## Protein DOS2 (DOS2), Saccharomyces cerevisiae

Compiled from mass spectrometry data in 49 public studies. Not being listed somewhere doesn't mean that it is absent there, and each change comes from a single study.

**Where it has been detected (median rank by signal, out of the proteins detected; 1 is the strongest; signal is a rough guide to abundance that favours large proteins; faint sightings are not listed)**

colonies	rank 1200 of 2500 (1 study)
cultured cells	rank 1800 of 3500 (44 studies, middle half 1300 to 2200)
meiotic cells	rank 1700 of 2600 (1 study)

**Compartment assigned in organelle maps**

cytosol	yeast cells

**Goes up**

prior heat shock vs no heat shock, 1 h glucose starvation, in haploid Saccharomyces cerevisiae cells grown in SCD medium: 1.5x (n=4)

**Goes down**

Zeocin vs untreated, in wild-type cells, in chromatin fraction of alpha-factor G1-arrested Saccharomyces cerevisiae cells: 1.3x (n=3)

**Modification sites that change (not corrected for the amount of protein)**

S27 phosphorylation (P54858): nitrogen starvation vs exponential growth, wild type, in Saccharomyces cerevisiae wild-type cells grown in synthetic dextrose complete medium: 2x higher (n=6)
S27 phosphorylation (P54858): starvation vs exponential growth, in Saccharomyces cerevisiae BY4741 cells: 2.1x higher (n=2)
S281 phosphorylation (P54858): nitrogen starvation vs exponential growth, wild type, in Saccharomyces cerevisiae wild-type cells grown in synthetic dextrose complete medium: 2x higher (n=6)
S38 phosphorylation (P54858): nitrogen starvation vs exponential growth, wild type, in Saccharomyces cerevisiae wild-type cells grown in synthetic dextrose complete medium: 1.6x higher (n=6)